**At3g47560 Alpha/beta-Hydrolases superfamily protein, Arabidopsis thaliana**

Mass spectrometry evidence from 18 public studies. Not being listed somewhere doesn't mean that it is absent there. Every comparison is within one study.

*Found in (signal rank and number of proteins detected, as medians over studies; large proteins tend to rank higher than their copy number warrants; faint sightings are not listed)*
- rosette; #1300 of 2500 (1 study)
- seedling; #2200 of 6100 (4 studies, 1200 to 2800)
- leaf epidermis (Arabidopsis thaliana with Fusarium graminearum); #1700 of 3600 (1 study)
- leaf; #1700 of 2900 (4 studies, 1100 to 2300)
- leaf epidermis; #2000 of 3700 (1 study)
- whole plant; #2600 of 4600 (5 studies, 1500 to 5400)
- seed; #5000 of 7800 (1 study)

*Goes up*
- pNHP1 line vs wild type, in leaves of 28-day-old Arabidopsis thaliana plants: 1.8x (n=3)
- 24 h white light vs 0 h (etiolated), in whole seedlings of Arabidopsis thaliana Col-0 grown 3 days in the dark: 1.6x (n=3)
- 72 h white light vs 0 h (etiolated), in whole seedlings of Arabidopsis thaliana Col-0 grown 3 days in the dark: 2.1x (n=3)
- 96 h white light vs 0 h (etiolated), in whole seedlings of Arabidopsis thaliana Col-0 grown 3 days in the dark: 2.6x (n=3)